== Estrogen receptor alpha chromatin interactome in human MCF-7 cells treated with the TRIM24 degrader dTRIM24 (RIME) ==

dTRIM24 is a PROTAC that links a TRIM24 bromodomain ligand to a VHL E3 ligase ligand, driving TRIM24 degradation. TRIM24 is a co-regulator of the estrogen receptor alpha (ERα) transcriptional complex. MCF-7 breast cancer cells were treated with 5 µM dTRIM24, and ERα was then pulled down from crosslinked chromatin by RIME. The pull-downs are compared against a matched IgG control.

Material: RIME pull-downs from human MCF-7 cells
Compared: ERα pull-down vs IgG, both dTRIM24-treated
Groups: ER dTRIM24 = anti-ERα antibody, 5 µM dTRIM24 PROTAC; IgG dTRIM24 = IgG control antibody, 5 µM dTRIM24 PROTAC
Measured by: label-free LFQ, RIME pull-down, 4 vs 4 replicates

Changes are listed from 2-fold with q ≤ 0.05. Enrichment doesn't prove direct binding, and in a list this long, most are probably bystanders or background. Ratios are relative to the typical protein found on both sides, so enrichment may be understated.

Of 782 proteins tested, 202 were enriched.

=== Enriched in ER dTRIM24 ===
gene	fold	replicates agreeing	q
UBR4	950×	4/4	4e-08
DDX42	380×	4/4	3e-09
ESR1	38×	4/4	6e-07
RAVER1	23×	4/4	7e-07
NKRF	18×	4/4	5e-06
MYEF2	15×	4/4	1e-05
CCAR2	15×	4/4	1e-07
HNRNPUL2	14×	4/4	4e-08
GET4	11×	4/4	4e-06
GTPBP4	11×	4/4	7e-05
FTSJ3	10×	4/4	1e-06
NUDT16L1	10×	4/4	1e-06
HNRNPUL1	10×	4/4	6e-08
RBM12	9.5×	4/4	7e-05
SRRT	8.7×	4/4	5e-07
CHD4	7.4×	4/4	8e-05
YLPM1	6.4×	4/4	5e-08
ZNF638	6.3×	4/4	0.0002
ZNF326	6.2×	4/4	8e-06
HNRNPK	6×	4/4	4e-08
SF3B2	5.9×	4/4	0.0001
PAK2	5.4×	4/4	2e-05
FAM120A	5.2×	4/4	9e-06
SAFB2	5.2×	4/4	3e-05
HDAC1	4.9×	4/4	2e-06
ADNP	4.8×	4/4	2e-07
GATA3	4.7×	4/4	5e-07
NUMA1	4.7×	4/4	6e-05
HNRNPH1	4.6×	4/4	3e-07
XRN2	4.6×	4/4	1e-06
RALY	4.6×	4/4	6e-05
U2AF1	4.6×	4/4	0.0008
MBNL1	4.5×	4/4	1e-05
SF1	4.3×	4/4	3e-07
HNRNPH3	4.3×	4/4	1e-06
HNRNPR	4.2×	4/4	5e-08
DDX46	4.1×	4/4	0.001
SF3B1	4.1×	4/4	0.0002
KHDRBS1	4.1×	4/4	2e-07
HNRNPH2	4×	4/4	4e-07
RBM3	4×	4/4	2e-06
DDX5	3.9×	4/4	2e-06
HNRNPDL	3.8×	4/4	5e-07
HNRNPC/HNRNPCL1/HNRNPCL2/…	3.7×	4/4	3e-07
HNRNPF	3.7×	4/4	4e-07
TAF15	3.7×	4/4	2e-06
DAZAP1	3.7×	4/4	3e-05
DDX17	3.7×	4/4	2e-06
HNRNPA3	3.7×	4/4	3e-07
KHSRP	3.6×	4/4	8e-08
HNRNPAB	3.6×	4/4	7e-07
CHERP	3.6×	4/4	0.005
DDX1	3.6×	4/4	4e-06
FAM50A	3.5×	4/4	1e-05
TIAL1	3.5×	4/4	2e-05
NR2F2/NR2F1	3.5×	4/4	3e-05
HNRNPA2B1	3.5×	4/4	5e-07
RBM4	3.5×	4/4	3e-06
CPSF7	3.5×	4/4	1e-05
HNRNPU	3.5×	4/4	1e-07
TARDBP	3.4×	4/4	6e-07
ILF3	3.4×	4/4	1e-06
HNRNPD	3.4×	4/4	6e-07
RBM14	3.4×	4/4	5e-05
U2AF2	3.2×	4/4	3e-06
DDX27	3.2×	4/4	0.0007
HNRNPA0	3.2×	4/4	1e-06
HNRNPL	3.1×	4/4	7e-07
FUBP1	3.1×	4/4	8e-07
CLTC	3.1×	4/4	4e-07
HNRNPA1/HNRNPA1L2	3.1×	4/4	2e-06
FUS	3.1×	4/4	1e-06
SFPQ	3.1×	4/4	3e-06
EWSR1	3.1×	4/4	1e-06
PTBP1	3.1×	4/4	8e-07
HNRNPM	3.1×	4/4	8e-07
MATR3	3.1×	4/4	6e-07
CELF1	3×	4/4	7e-05
SAFB	3×	4/4	0.0003
ELAVL1	3×	4/4	6e-07
RBM25	3×	4/4	6e-05
CIRBP	2.9×	4/4	2e-05
NONO	2.9×	4/4	5e-06
RBMX	2.8×	4/4	1e-05
NXF1	2.8×	4/4	0.0002
APEX1	2.7×	4/4	4e-05
NUDT21	2.7×	4/4	2e-06
GMPS	2.7×	4/4	0.001
ESRP1	2.7×	4/4	1e-06
HMGB1	2.6×	4/4	8e-07
PSPC1	2.6×	4/4	1e-05
GTF2I	2.5×	4/4	0.0006
SNRNP70	2.5×	4/4	1e-05
HMGB3	2.5×	4/4	4e-05
SUB1	2.5×	4/4	0.0008
SUMO1/SUMO1P1	2.5×	4/4	4e-05
FUBP3	2.5×	4/4	1e-06
NCL	2.5×	4/4	1e-06
TMPO	2.4×	4/4	0.0006
FEN1	2.4×	4/4	1e-05
RCC1	2.4×	4/4	3e-05
RSL1D1	2.4×	4/4	6e-05
HMGB2	2.4×	4/4	3e-06
SYNCRIP	2.4×	4/4	1e-06
CPSF6	2.4×	4/4	2e-06
RBM39	2.3×	4/4	6e-06
AKR1C3	2.3×	4/4	0.0002
PTBP3	2.3×	4/4	1e-05
PCBP1	2.2×	4/4	3e-06
SRSF9	2.2×	4/4	7e-05
SRSF2	2.2×	4/4	5e-05
CSTF1	2.2×	4/4	5e-05
BUB3	2.1×	4/4	2e-05
DCAF7	2.1×	4/4	0.002
SRI	2.1×	4/4	8e-05
DDX21	2.1×	4/4	0.01
SRSF3	2.1×	4/4	4e-05
DDX23	2.1×	4/4	0.003
DHX15	2.1×	4/4	5e-05
FAM98B	2×	4/4	0.001
CBX3	2×	4/4	4e-06

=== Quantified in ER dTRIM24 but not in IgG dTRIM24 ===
gene	replicates detected
GET3	4/4
ITGB4	4/4
SQSTM1	4/4
NCOA3	4/4
GTPBP2	4/4
PSME3	4/4
MRPL28	4/4
PHF12	4/4
CCAR1	4/4
BRIX1	4/4
ARID3A	4/4
GREB1	4/4
MRPL45	4/4
MACF1	4/4
MRPL24	4/4
AKAP8L	4/4
BAG6	4/4
AGFG1	4/4
MRPL4	4/4
FAU	4/4
KIF2C	4/4
SRP14	4/4
MRPL15	4/4
MRPL47	4/4
ASS1	4/4
GATAD1	4/4
DNMT1	4/4
MIS18BP1	4/4
QKI	4/4
KCMF1	4/4
MRPL3	4/4
UBL4A	4/4
CHLSN	4/4
MIS18A	4/4
PDS5B	4/4
MRPL37	4/4
DYNLL1	4/4
DDX39A	4/4
RBM10	4/4
ZNF207	4/4
CPSF1	4/4
MRPL27	4/4
WDHD1	4/4
ARFGAP1	4/4
MRPL41	4/4
SMARCD2	4/4
SIN3B	4/4
HNRNPLL	4/4
CCDC137	4/4
MRPL49	4/4
NOSIP	4/4
RPS6KB1	4/4
ZC3H4	4/4
FYCO1	4/4
SRSF5	4/4
RPL7L1	4/4
H1-10	4/4
LUC7L	4/4
RXRA	4/4
EMG1	4/4
STRN4	4/4
MRPL40	4/4
MORF4L1	4/4
UBR7	4/4
MRPL43	4/4
CTBP1	4/4
RBM33	4/4
RIPK2	4/4
HDGF	4/4
MRPL57	4/4
GLUD1/GLUD2	4/4
C11orf98	4/4
GRHL2	4/4
TCEA1	4/4
MRPL48	4/4
MIDEAS	4/4
RPRD1A	4/4
CLIC3	4/4
CBX1	4/4
ESRP2	4/4
LYPLA2	4/4

Under TRIM24 degradation, ERα still co-purifies with core partners such as GATA3, NCOA3, GREB1 and the HDAC1/CHD4 corepressor machinery. This comparison shows what binds ERα relative to background in treated cells. It does not by itself show how the complex changes on TRIM24 loss.